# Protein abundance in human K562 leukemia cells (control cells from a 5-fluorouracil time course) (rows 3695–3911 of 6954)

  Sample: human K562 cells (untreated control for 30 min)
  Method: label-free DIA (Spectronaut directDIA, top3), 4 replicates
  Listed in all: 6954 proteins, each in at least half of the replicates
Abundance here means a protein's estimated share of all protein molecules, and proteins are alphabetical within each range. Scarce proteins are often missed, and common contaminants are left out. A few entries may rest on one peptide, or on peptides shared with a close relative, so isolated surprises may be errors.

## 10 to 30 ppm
  AAMP – Angio-associated migratory cell protein
  AAR2 – Protein AAR2 homolog
  ACSM4 – Acyl-coenzyme A synthetase ACSM4, mitochondrial
  ACTB – Actin, cytoplasmic 1
  AFF1 – AF4/FMR2 family member 1
  AGO2 – Protein argonaute-2
  AGPAT3 – 1-acyl-sn-glycerol-3-phosphate acyltransferase gamma
  AIRIM – AFG2-interacting ribosome maturation factor
  ALG9 – Alpha-1,2-mannosyltransferase ALG9
  ALKBH5 – RNA demethylase ALKBH5
  AMFR – E3 ubiquitin-protein ligase AMFR
  ANAPC4 – Anaphase-promoting complex subunit 4
  ANKRD52 – Serine/threonine-protein phosphatase 6 regulatory ankyrin repeat subunit C
  APOL2 – Apolipoprotein L2
  ARFGAP1 – ADP-ribosylation factor GTPase-activating protein 1
  ARHGEF18 – Rho guanine nucleotide exchange factor 18
  ARID3B – AT-rich interactive domain-containing protein 3B
  ARIH1 – E3 ubiquitin-protein ligase ARIH1
  ASB6 – Ankyrin repeat and SOCS box protein 6
  ASCC1 – Activating signal cointegrator 1 complex subunit 1
  ASCC3 – Activating signal cointegrator 1 complex subunit 3
  ATAD5 – ATPase family AAA domain-containing protein 5
  ATE1 – Arginyl-tRNA--protein transferase 1
  ATP2B1 – Plasma membrane calcium-transporting ATPase 1
  ATPAF2 – ATP synthase mitochondrial F1 complex assembly factor 2
  AURKA – Aurora kinase A
  BCS1L – Mitochondrial chaperone BCS1
  BIRC5 – Baculoviral IAP repeat-containing protein 5
  BRAF – Serine/threonine-protein kinase B-raf
  C18orf21 – UPF0711 protein C18orf21
  C8orf34 – Uncharacterized protein C8orf34
  CBFA2T3 – Protein CBFA2T3
  CCDC167 – Coiled-coil domain-containing protein 167
  CCDC90B – Coiled-coil domain-containing protein 90B, mitochondrial
  CDC42EP4 – Cdc42 effector protein 4
  CENPH – Centromere protein H
  CFAP298 – Cilia- and flagella-associated protein 298
  CHKA – Choline kinase alpha
  CHPT1 – Cholinephosphotransferase 1
  CHTOP – Chromatin target of PRMT1 protein
  CLIP1 – CAP-Gly domain-containing linker protein 1
  CNOT7 – CCR4-NOT transcription complex subunit 7
  COLGALT2 – Procollagen galactosyltransferase 2
  CREBBP – CREB-binding protein
  CRNKL1 – Crooked neck-like protein 1
  CRYM-AS1 – Putative uncharacterized protein CRYM-AS1
  CST3 – Cystatin-C
  CTNNA1 – Catenin alpha-1
  DDHD2 – Triacylglycerol hydrolase DDHD2
  DDX28 – Probable ATP-dependent RNA helicase DDX28
  DDX59 – Probable ATP-dependent RNA helicase DDX59
  DHRS11 – Dehydrogenase/reductase SDR family member 11
  DHRS3 – Short-chain dehydrogenase/reductase 3
  DHX33 – ATP-dependent RNA helicase DHX33
  DNM1 – Dynamin-1
  DOCK11 – Dedicator of cytokinesis protein 11
  EDEM3 – ER degradation-enhancing alpha-mannosidase-like protein 3
  EFL1 – Elongation factor-like GTPase 1
  EIF1 – Eukaryotic translation initiation factor 1
  EIF4E2 – Eukaryotic translation initiation factor 4E type 2
  ELL – RNA polymerase II elongation factor ELL
  EPN1 – Epsin-1
  ERCC2 – General transcription and DNA repair factor IIH helicase subunit XPD
  EYS – Protein eyes shut homolog
  FAM91A1 – Protein FAM91A1
  FMC1 – Protein FMC1 homolog
  FMNL1 – Formin-like protein 1
  FYTTD1 – UAP56-interacting factor
  GALNT5 – Polypeptide N-acetylgalactosaminyltransferase 5
  GCLC – Glutamate--cysteine ligase catalytic subunit
  GDPD1 – Lysophospholipase D GDPD1
  GINS3 – DNA replication complex GINS protein PSF3
  GNA13 – Guanine nucleotide-binding protein subunit alpha-13
  GNPAT – Dihydroxyacetone phosphate acyltransferase
  GOLPH3L – Golgi phosphoprotein 3-like
  GOLT1B – Vesicle transport protein GOT1B
  GPN3 – GPN-loop GTPase 3
  GTF2E1 – General transcription factor IIE subunit 1
  GTF2E2 – Transcription initiation factor IIE subunit beta
  GTPBP10 – GTP-binding protein 10
  HELZ – Probable helicase with zinc finger domain
  HIP1R – Huntingtin-interacting protein 1-related protein
  HMGN5 – High mobility group nucleosome-binding domain-containing protein 5
  HOOK3 – Protein Hook homolog 3
  INTS11 – Integrator complex subunit 11
  INTS4 – Integrator complex subunit 4
  IRAK4 – Interleukin-1 receptor-associated kinase 4
  IRF3 – Interferon regulatory factor 3
  ITM2A – Integral membrane protein 2A
  ITPK1 – Inositol-tetrakisphosphate 1-kinase
  KDM5C – Lysine-specific demethylase 5C
  LDLRAP1 – Low density lipoprotein receptor adapter protein 1
  LGALS8 – Galectin-8
  LIMA1 – LIM domain and actin-binding protein 1
  LONP2 – Lon protease homolog 2, peroxisomal
  LRRFIP1 – Leucine-rich repeat flightless-interacting protein 1
  MAN2B1 – Lysosomal alpha-mannosidase
  MAP3K4 – Mitogen-activated protein kinase kinase kinase 4
  MBOAT2 – Membrane-bound glycerophospholipid O-acyltransferase 2
  MCRIP1 – Mapk-regulated corepressor-interacting protein 1
  MED24 – Mediator of RNA polymerase II transcription subunit 24
  METTL13 – eEF1A lysine and N-terminal methyltransferase
  MFSD5 – Molybdate-anion transporter
  MIA2 – Melanoma inhibitory activity protein 2
  MINPP1 – Multiple inositol polyphosphate phosphatase 1
  MLH1 – DNA mismatch repair protein Mlh1
  MLST8 – Target of rapamycin complex subunit LST8
  MMGT1 – ER membrane protein complex subunit 5
  MON2 – Protein MON2 homolog
  MROH2B – Maestro heat-like repeat-containing protein family member 2B
  MRPL40 – Large ribosomal subunit protein mL40
  MVB12A – Multivesicular body subunit 12A
  NAGA – Alpha-N-acetylgalactosaminidase
  NCAPD3 – Condensin-2 complex subunit D3
  NCBP3 – Nuclear cap-binding protein subunit 3
  NCEH1 – Neutral cholesterol ester hydrolase 1
  NDUFS6 – NADH dehydrogenase [ubiquinone] iron-sulfur protein 6, mitochondrial
  NECAP1 – Adaptin ear-binding coat-associated protein 1
  NFE2 – Transcription factor NF-E2 45 kDa subunit
  NFKB1 – Nuclear factor NF-kappa-B p105 subunit
  NFYC – Nuclear transcription factor Y subunit gamma
  NKAP – NF-kappa-B-activating protein
  NKTR – NK-tumor recognition protein
  NOA1 – Nitric oxide-associated protein 1
  NOP10 – H/ACA ribonucleoprotein complex subunit 3
  NOPCHAP1 – NOP protein chaperone 1
  NT5DC1 – 5'-nucleotidase domain-containing protein 1
  NUB1 – NEDD8 ultimate buster 1
  NUCKS1 – Nuclear ubiquitous casein and cyclin-dependent kinase substrate 1
  NUDT8 – Mitochondrial coenzyme A diphosphatase NUDT8
  OPA3 – Optic atrophy 3 protein
  PACS1 – Phosphofurin acidic cluster sorting protein 1
  PARD3 – Partitioning defective 3 homolog
  PAXX – Protein PAXX
  PCCA – Propionyl-CoA carboxylase alpha chain, mitochondrial
  PCNT – Pericentrin
  PDCL – Phosducin-like protein
  PDPK1 – 3-phosphoinositide-dependent protein kinase 1
  PDRG1 – p53 and DNA damage-regulated protein 1
  PGPEP1 – Pyroglutamyl-peptidase 1
  PHYKPL – 5-phosphohydroxy-L-lysine phospho-lyase
  PIK3R4 – Phosphoinositide 3-kinase regulatory subunit 4
  PISD – Phosphatidylserine decarboxylase proenzyme, mitochondrial
  PKLR – Pyruvate kinase PKLR
  PPM1H – Protein phosphatase 1H
  PPP1R14A – Protein phosphatase 1 regulatory subunit 14A
  PRKCD – Protein kinase C delta type
  PRUNE1 – Exopolyphosphatase PRUNE1
  PSTPIP2 – Proline-serine-threonine phosphatase-interacting protein 2
  QTRT2 – Queuine tRNA-ribosyltransferase accessory subunit 2
  RAB11FIP1 – Rab11 family-interacting protein 1
  RAB24 – Ras-related protein Rab-24
  RAB4A – Ras-related protein Rab-4A
  RAD51C – DNA repair protein RAD51 homolog 3
  RBM33 – RNA-binding protein 33
  RBM7 – RNA-binding protein 7
  RFT1 – Man(5)GlcNAc(2)-PP-dolichol translocation protein RFT1
  RFX8 – DNA-binding protein RFX8
  RIOX2 – Ribosomal oxygenase 2
  RPRD2 – Regulation of nuclear pre-mRNA domain-containing protein 2
  SAMD1 – Sterile alpha motif domain-containing protein 1
  SCAMP1 – Secretory carrier-associated membrane protein 1
  SESN2 – Sestrin-2
  SH3BGRL2 – SH3 domain-binding glutamic acid-rich-like protein 2
  SH3BP1 – SH3 domain-binding protein 1
  SKIC2 – Superkiller complex protein 2
  SLAIN2 – SLAIN motif-containing protein 2
  SLC12A2 – Solute carrier family 12 member 2
  SLC25A40 – Mitochondrial glutathione transporter SLC25A40
  SLC30A1 – Proton-coupled zinc antiporter SLC30A1
  SLC39A3 – Zinc transporter ZIP3
  SMAP1 – Stromal membrane-associated protein 1
  SMARCD3 – SWI/SNF-related matrix-associated actin-dependent regulator of chromatin subfamily D member 3
  SMC5 – Structural maintenance of chromosomes protein 5
  SOCS2 – Suppressor of cytokine signaling 2
  SP100 – Nuclear autoantigen Sp-100
  STAT2 – Signal transducer and activator of transcription 2
  STING1 – Stimulator of interferon genes protein
  STK4 – Serine/threonine-protein kinase 4
  STX5 – Syntaxin-5
  STXBP5 – Syntaxin-binding protein 5
  TAB1 – TGF-beta-activated kinase 1 and MAP3K7-binding protein 1
  TARBP2 – RISC-loading complex subunit TARBP2
  TGS1 – Trimethylguanosine synthase
  THG1L – Probable tRNA(His) guanylyltransferase
  TMEM164 – Transmembrane protein 164
  TMEM19 – Transmembrane protein 19
  TMEM192 – Transmembrane protein 192
  TMEM50A – Transmembrane protein 50A
  TMX3 – Protein disulfide-isomerase TMX3
  TOR1B – Torsin-1B
  TPBG – Trophoblast glycoprotein
  TRAPPC11 – Trafficking protein particle complex subunit 11
  TRIM21 – E3 ubiquitin-protein ligase TRIM21
  TRIQK – Triple QxxK/R motif-containing protein
  TRPV2 – Transient receptor potential cation channel subfamily V member 2
  TSSC4 – U5 small nuclear ribonucleoprotein TSSC4
  TUBGCP2 – Gamma-tubulin complex component 2
  UBE2H – Ubiquitin-conjugating enzyme E2 H
  UBR2 – E3 ubiquitin-protein ligase UBR2
  UBR3 – E3 ubiquitin-protein ligase UBR3
  UPF2 – Regulator of nonsense transcripts 2
  VARS2 – Valine--tRNA ligase, mitochondrial
  VPS13C – Intermembrane lipid transfer protein VPS13C
  VPS33A – Vacuolar protein sorting-associated protein 33A
  VPS35L – VPS35 endosomal protein-sorting factor-like
  VPS37B – Vacuolar protein sorting-associated protein 37B
  VPS53 – Vacuolar protein sorting-associated protein 53 homolog
  WDCP – WD repeat and coiled-coil-containing protein
  WDFY1 – WD repeat and FYVE domain-containing protein 1
  WDFY4 – WD repeat- and FYVE domain-containing protein 4
  WDR48 – WD repeat-containing protein 48
  WDR76 – WD repeat-containing protein 76
  XK – Endoplasmic reticulum membrane adapter protein XK
  XPO6 – Exportin-6
  YTHDC1 – YTH domain-containing protein 1
  ZC3H4 – Zinc finger CCCH domain-containing protein 4